**Neurospora crassa gh31-2 alpha-glucosidase**

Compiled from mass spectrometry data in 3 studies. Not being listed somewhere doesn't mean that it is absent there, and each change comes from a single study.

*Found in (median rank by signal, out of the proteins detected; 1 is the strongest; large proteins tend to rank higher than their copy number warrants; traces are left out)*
mycelium: no. 340 of 3600 (1 study)
cultured cells: no. 880 of 3200 (2 studies, 780 to 970)
conidia: no. 1200 of 3600 (1 study)